# PGK Phosphoglycerate kinase in Gallus gallus

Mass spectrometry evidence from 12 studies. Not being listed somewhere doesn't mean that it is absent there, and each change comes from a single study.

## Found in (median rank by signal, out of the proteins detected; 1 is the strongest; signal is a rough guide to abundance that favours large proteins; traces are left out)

* DT40 cells: #30 of 5100 (2 studies, 27 to 32)
* DF-1 cells: #24 of 2800 (1 study)
* DF-1 cells (Gallus gallus with Infectious bursal disease virus): #29 of 2900 (1 study)
* bursa of Fabricius (Gallus gallus with Reticuloendotheliosis virus): #46 of 5600 (1 study)
* liver: #56 of 3300 (2 studies, 48 to 64)
* brain: #140 of 6300 (1 study)
* skeletal muscle: #80 of 1000 (1 study)
* blood plasma: #110 of 660 (1 study)
* breast muscle: #190 of 400 (1 study)
* egg tooth: #480 of 1400 (1 study)
* upper beak epithelium: #520 of 1500 (1 study)
* embryonic fibroblasts: #1000 of 2300 (1 study)

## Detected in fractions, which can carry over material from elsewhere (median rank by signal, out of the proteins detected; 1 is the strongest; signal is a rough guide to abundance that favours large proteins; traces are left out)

* pectoralis major muscle, sarcoplasmic reticulum: #9 of 1700 (1 study)
* DT40 cells, chromatin: #45 of 4200 (1 study)